**NHL2 NDR1/HIN1-like protein 2, Arabidopsis thaliana**

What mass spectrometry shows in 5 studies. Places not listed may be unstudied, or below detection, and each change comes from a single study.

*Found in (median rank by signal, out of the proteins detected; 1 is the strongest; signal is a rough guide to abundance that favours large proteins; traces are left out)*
- seed: #5100 of 7800 (1 study)
- whole plant: #6600 of 10000 (1 study)

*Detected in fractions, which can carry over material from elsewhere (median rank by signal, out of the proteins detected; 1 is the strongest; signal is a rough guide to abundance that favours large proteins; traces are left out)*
- cultured cells, clathrin-coated vesicles: #550 of 3400 (1 study)
- seed, polysomes: #1400 of 5300 (1 study)
- seed, monosomes: #1700 of 6300 (1 study)

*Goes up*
- seeds of Arabidopsis thaliana accession Cvi-0 | imbibed (48 h) vs after-ripened seeds, monosomal fraction | 2.2-fold (n=3)
- seeds of Arabidopsis thaliana accession Cvi-0 vs seeds of Arabidopsis thaliana accession Col-0 | Cvi-0 vs Col-0, imbibed seeds, monosomal fraction | 2.4-fold (n=3)
- seeds of Arabidopsis thaliana accession Cvi-0 vs seeds of Arabidopsis thaliana accession Col-0 | Cvi-0 vs Col-0, imbibed seeds, polysomal fraction | 2.3-fold (n=3)
- 12-day-old Arabidopsis thaliana seedlings | snap33-1 mutant vs wild type | 2-fold (n=3)